Mycobacterium tuberculosis Rv0080 – Uncharacterized protein Rv0080

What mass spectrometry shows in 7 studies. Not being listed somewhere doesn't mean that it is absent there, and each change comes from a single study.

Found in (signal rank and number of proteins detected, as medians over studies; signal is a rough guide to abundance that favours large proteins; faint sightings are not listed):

cultured cells  #890 of 2300 (6 studies, 420 to 1800)

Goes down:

corramycin (0.125x MIC, 5 d) vs DMSO — Mycobacterium tuberculosis H37Ra cells grown in 7H9 medium with OADC — 2.9× (n=4)
acid stress pH 4.5 vs pH 6.5 — cell lysate of Mycobacterium tuberculosis clinical isolate S169 cultures — quantified only in pH 6.5 (n=3)